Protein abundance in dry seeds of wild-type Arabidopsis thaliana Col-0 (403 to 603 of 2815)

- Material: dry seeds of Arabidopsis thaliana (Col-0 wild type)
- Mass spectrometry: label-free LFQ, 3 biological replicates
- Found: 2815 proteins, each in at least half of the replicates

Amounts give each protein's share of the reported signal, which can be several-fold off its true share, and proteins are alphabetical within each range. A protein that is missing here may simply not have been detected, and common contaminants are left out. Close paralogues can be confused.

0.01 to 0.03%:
AAE20 (Benzoate--CoA ligase, peroxisomal); accD (Acetyl-coenzyme A carboxylase carboxyl transferase subunit beta, chloroplastic); ACLB-1 (ATP-citrate synthase beta chain protein 1); ACO3 (Aconitate hydratase 3, mitochondrial); AGT2 (Alanine--glyoxylate aminotransferase 2 homolog 1, mitochondrial); AIM1 (Peroxisomal fatty acid beta-oxidation multifunctional protein AIM1); AKR2A (Ankyrin repeat domain-containing protein 2A); AOP3 (2-oxoglutarate-dependent dioxygenase AOP3); ARF1 (ADP-ribosylation factor 1); ASD1 (Alpha-L-arabinofuranosidase 1); ASP3 (Aspartate aminotransferase 3, chloroplastic).
At1g07750 (AT1G07750 protein); At1g09500 (AT1G09500 protein); At1g10590 (At1g10590/F20B24_1); At1g13930 (Nodulin-related protein 2); At1g16770 (Uncharacterized protein); AT1G17100.1 (haem-binding protein 1); At1g18070 (T10F20.8 protein); AT1G20225.1; At1g32710 (Putative cytochrome c oxidase subunit 6b-like); At1g42960 (Inner membrane localized protein); At1g70730 (Probable phosphoglucomutase, cytoplasmic 2).
AT1G70770.2; At1g75280 (Isoflavone reductase homolog P3); At1g76160 (SKU5 similar 5); At2g14880 (DM2 domain-containing protein); At2g20420 (Succinate--CoA ligase [ADP-forming] subunit beta, mitochondrial); At2g21720 (ArgH (DUF639)); At2g23110 (At2g23110); At2g23120 (Expressed protein); At2g24420 (AT2G24420 protein); AT2G26740.1 (soluble epoxide hydrolase); At2g38465 (Expressed protein).
At2g44310 ((thale cress) hypothetical protein); At3g12390 (Nascent polypeptide-associated complex subunit alpha-like protein 1); AT3G12915.1; At3g24170 (Glutathione reductase, cytosolic); At3g52300 (ATP synthase subunit d, mitochondrial); At3g52990 (Pyruvate kinase); AT3G53990.1 (Universal stress protein); At3g58610 (Ketol-acid reductoisomerase, chloroplastic); At3g62120 (Proline--tRNA ligase, cytoplasmic); At4g02340 (soluble epoxide hydrolase); At4g03200 (Uncharacterized protein At4g03200).
At4g12130 (Putative transferase At4g12130, mitochondrial); At4g13360 (3-hydroxyisobutyryl-CoA hydrolase-like protein 3, mitochondrial); At4g31340 (Uncharacterized protein At4g31340); At4g34450 (Coatomer subunit gamma); AT4G38350.1 (Niemann-Pick disease type C1-2); At5g10730 (NAD(P)-binding domain-containing protein); At5g13450 (ATP synthase subunit O, mitochondrial); At5g13850 (Nascent polypeptide-associated complex subunit alpha-like protein 3); At5g13980 (Probable alpha-mannosidase At5g13980); At5g16400 (Thioredoxin F2, chloroplastic); At5g27470 (Serine--tRNA ligase, cytoplasmic).
At5g28840 (GDP-mannose 3,5-epimerase); At5g39410 (Probable mitochondrial saccharopine dehydrogenase-like oxidoreductase At5g39410); At5g42570 (Endoplasmic reticulum transmembrane protein); At5g44720 ((thale cress) hypothetical protein); At5g47030 (ATP synthase subunit delta', mitochondrial); At5g53650 (Transmembrane protein); AT5G60160.1; atpA (ATP synthase subunit alpha, chloroplastic); ATS3B (Embryo-specific protein ATS3B); BGAL3 (Beta-galactosidase 3); BXL4 (Beta-D-xylosidase 4).
CAC2 (Biotin carboxylase, chloroplastic); CAS (Calcium sensing receptor, chloroplastic); CAT3 (Catalase-3); CBSX2 (CBS domain-containing protein CBSX2, chloroplastic); CBSX3 (CBS domain-containing protein CBSX3, mitochondrial); CCT2 (T-complex protein 1 subunit beta); CHC1 (Clathrin heavy chain 1); CML27 (Probable calcium-binding protein CML27); COX2 (Cytochrome c oxidase subunit 2); COX6B-1 (Cytochrome c oxidase subunit 6b-1); CPN60A1 (Chaperonin 60 subunit alpha 1, chloroplastic).
CPN60B1 (Chaperonin 60 subunit beta 1, chloroplastic); CYN (Cyanate hydratase); CYTB5-E (Cytochrome b5 isoform E); CYTC-1 (Cytochrome c-1); DJ1A (Protein DJ-1 homolog A); DTC (Mitochondrial dicarboxylate/tricarboxylate transporter DTC); EMB3003 (Dihydrolipoyllysine-residue acetyltransferase component 5 of pyruvate dehydrogenase complex, chloroplastic); FER2 (Ferritin-2, chloroplastic); FLA10 (Fasciclin-like arabinogalactan protein 10); FTSH4 (ATP-dependent zinc metalloprotease FTSH 4, mitochondrial); FTSH8 (ATP-dependent zinc metalloprotease FTSH 8, chloroplastic).
GAPA2 (Glyceraldehyde-3-phosphate dehydrogenase GAPA2, chloroplastic); GASA10 (Gibberellin-regulated protein 10); GDH1 (Glutamate dehydrogenase 1); GDH2 (Glycine cleavage system H protein 2, mitochondrial); GDH3 (Glycine cleavage system H protein 3, mitochondrial); GDPDL4 (Glycerophosphodiester phosphodiesterase GDPDL4); GRF3 (14-3-3-like protein GF14 psi); GRF9 (14-3-3-like protein GF14 mu); GRXC1 (Glutaredoxin-C1); GSH1 (Glutamate--cysteine ligase, chloroplastic); GSTF9 (Glutathione S-transferase F9).
GSTT1 (Glutathione S-transferase T1); GSTU5 (Glutathione S-transferase U5); HIR2 (Hypersensitive-induced response protein 2); HMGB1 (High mobility group B protein 1); HSD5 (11-beta-hydroxysteroid dehydrogenase-like 5); HSP70-14 (Heat shock 70 kDa protein 14); HSP70-2/HSP70-18 (Heat shock 70 kDa protein 2); HSP90-2 (Heat shock protein 90-2); IBI1 (Aspartate--tRNA ligase 2, cytoplasmic); ICL (Isocitrate lyase); KAB1 (Probable voltage-gated potassium channel subunit beta).
KAS2 (3-oxoacyl-[acyl-carrier-protein] synthase II, chloroplastic); LAP1 (Leucine aminopeptidase 1); LFNR1 (Ferredoxin--NADP reductase, leaf isozyme 1, chloroplastic); LHCB5 (Chlorophyll a-b binding protein CP26, chloroplastic); LPD1 (Dihydrolipoyl dehydrogenase 1, mitochondrial); LTP4 (Non-specific lipid-transfer protein 4); LTPG1 (Non-specific lipid transfer protein GPI-anchored 1); MBD10 (Methyl-CpG-binding domain-containing protein 10); MBF1B/MBF1A (Multiprotein-bridging factor 1b); METK3 (S-adenosylmethionine synthase 3); MFT (Protein MOTHER of FT and TFL1).
MPPalpha1 (Probable mitochondrial-processing peptidase subunit alpha-1, mitochondrial); MPT3 (Mitochondrial phosphate carrier protein 3, mitochondrial); NDPK3/NDK4 (Nucleoside diphosphate kinase III, chloroplastic/mitochondrial); NFD2 (Protein NUCLEAR FUSION DEFECTIVE 2); NIT1 (Nitrilase 1); NOI4 (Protein NOI4); OEP161 (Outer envelope pore protein 16-1, chloroplastic); PAA1 (Proteasome subunit alpha type-6-A); PAC1 (Proteasome subunit alpha type-4-A); PAE7 (Pectin acetylesterase 7); PAP13 (Probable plastid-lipid-associated protein 13, chloroplastic).
PAP3 (Probable plastid-lipid-associated protein 3, chloroplastic); PBA1 (Proteasome subunit beta type-6); PBD2 (Proteasome subunit beta type-2-B); PBE1 (Proteasome subunit beta type-5-A); PCNA2 (Proliferating cell nuclear antigen 2); PDC2 (Pyruvate decarboxylase 2); PDH2 (Pyruvate dehydrogenase E1 component subunit beta-1, mitochondrial); PDIL1-4 (Protein disulfide isomerase-like 1-4); PER34 (Peroxidase 34); PGD2 (6-phosphogluconate dehydrogenase, decarboxylating 2); PHB3 (Prohibitin-3, mitochondrial).
PIP1-1/PIP1-3/PIP1.4 (Aquaporin PIP1-1); PME36 (Probable pectinesterase/pectinesterase inhibitor 36); PP2AA2 (Serine/threonine-protein phosphatase 2A 65 kDa regulatory subunit A beta isoform); PP2AA3 (Serine/threonine-protein phosphatase 2A 65 kDa regulatory subunit A gamma isoform); PPC2 (Phosphoenolpyruvate carboxylase 2); PPD4 (PsbP domain-containing protein 4, chloroplastic); PPDK (Pyruvate, phosphate dikinase 1, chloroplastic); PREP1 (Presequence protease 1, chloroplastic/mitochondrial); psaA (Photosystem I P700 chlorophyll a apoprotein A1); psbB (Photosystem II CP47 reaction center protein); psbC (Photosystem II CP43 reaction center protein).
PXG5 (Probable peroxygenase 5); RABA1E (Ras-related protein RABA1e); RABG3F (Ras-related protein RABG3f); RABH1B (Ras-related protein RABH1b); RAD23D (Ubiquitin receptor RAD23d); RANBP1A (Ran-binding protein 1 homolog a); RBG7 (Glycine-rich RNA-binding protein 7); RGGC (RGG repeats nuclear RNA binding protein C); RPL10AB (Large ribosomal subunit protein uL1y); RPL13AA (Large ribosomal subunit protein uL13z); RPL17A (Large ribosomal subunit protein uL22z).
RPL23AB/RPL23AA (Large ribosomal subunit protein uL23y); RPL26A (Large ribosomal subunit protein uL24z); RPL27C (Large ribosomal subunit protein eL27x); RPL30C/RPL30A (Large ribosomal subunit protein eL30x); RPL31C (Large ribosomal subunit protein eL31x); RPL37B/RPL37C/RPL37A (Large ribosomal subunit protein eL37y); RPN3A (26S proteasome non-ATPase regulatory subunit 3 homolog A); RPN7 (26S proteasome non-ATPase regulatory subunit 6 homolog); RPP2A (Large ribosomal subunit protein P2z); RPS10C (Small ribosomal subunit protein eS10x); RPS2B/RPS2A/RPS2D (Small ribosomal subunit protein uS5y/uS5u/uS5v).
RPS6A (Small ribosomal subunit protein eS6z); RPS7A (Small ribosomal subunit protein eS7z); RPT4B (26S proteasome regulatory subunit S10B homolog B); S-ACP-DES1 (Stearoyl-[acyl-carrier-protein] 9-desaturase 1, chloroplastic); SAR1A/SAR1B (Small COPII coat GTPase SAR1A); SBT1.4 (Subtilisin-like protease SBT1.4); SCPL17 (Serine carboxypeptidase-like 17); SCPL49 (Serine carboxypeptidase-like 49); SCPL7 (Serine carboxypeptidase-like 7); SHM4 (Serine hydroxymethyltransferase 4); SKU5 (Monocopper oxidase-like protein SKU5).
STR1 (Thiosulfate/3-mercaptopyruvate sulfurtransferase 1, mitochondrial); TIF3B1 (Eukaryotic translation initiation factor 3 subunit B); TKL-2 (Transketolase-2, chloroplastic); TOC75-3 (Protein TOC75-3, chloroplastic); TRX3 (Thioredoxin H3); TRX5 (Thioredoxin H5); TUFA (Elongation factor Tu, mitochondrial); UBP13 (Ubiquitin C-terminal hydrolase 13); UCH3 (Ubiquitin carboxyl-terminal hydrolase 3); VHA-E1 (V-type proton ATPase subunit E1); VHA-G1 (V-type proton ATPase subunit G1).
VTE1 (Tocopherol cyclase, chloroplastic); WNK1 (Serine/threonine-protein kinase WNK1); XYLA (Xylose isomerase).